Title: Acyl-CoA synthetase 7 (acs-7) in Caenorhabditis elegans

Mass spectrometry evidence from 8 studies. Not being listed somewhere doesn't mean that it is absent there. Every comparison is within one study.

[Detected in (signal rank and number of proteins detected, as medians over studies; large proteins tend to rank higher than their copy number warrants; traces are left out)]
- intestine [#1200 of 2100 (1 study)]
- young adult [#2100 of 5400 (1 study)]
- whole animal [#2700 of 6000 (1 study)]
- larva [#2300 of 3300 (1 study)]
- L4 larva [#3100 of 6000 (1 study)]
- whole body [#3100 of 5300 (3 studies, 2400 to 3700)]
- whole organism [#3300 of 5300 (1 study)]

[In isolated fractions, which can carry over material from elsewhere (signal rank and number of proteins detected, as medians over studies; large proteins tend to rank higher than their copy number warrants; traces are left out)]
- L4 larva, mitochondria [#1700 of 5900 (1 study)]

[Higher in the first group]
- L3 larvae (exiting dauer) vs dauer larvae — whole daf-2(e1370) mutant Caenorhabditis elegans larvae — quantified only in L3 larva (n=3)

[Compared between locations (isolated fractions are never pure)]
- gonad vs intestine, single-worm tissue — Caenorhabditis elegans — quantified only in intestine, 1 worm (n=6)
- gonad vs intestine, tissue pooled from five worms — Caenorhabditis elegans — quantified only in intestine, 5 worms (n=4)